Title: HSD17B10, Hydroxysteroid 17-beta dehydrogenase 10 in Oryctolagus cuniculus

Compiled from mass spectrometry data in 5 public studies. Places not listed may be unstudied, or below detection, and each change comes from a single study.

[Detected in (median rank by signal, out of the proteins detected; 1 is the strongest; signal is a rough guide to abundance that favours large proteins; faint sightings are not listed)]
* liver [#32 of 800 (3 studies, 30 to 140)]
* liver (Oryctolagus cuniculus with Rabbit haemorrhagic disease virus) [#140 of 1200 (1 study)]
* heart left ventricle [#400 of 4300 (1 study)]

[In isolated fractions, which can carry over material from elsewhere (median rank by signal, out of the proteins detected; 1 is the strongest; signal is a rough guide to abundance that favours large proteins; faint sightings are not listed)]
* sperm, membranes [#93 of 680 (1 study)]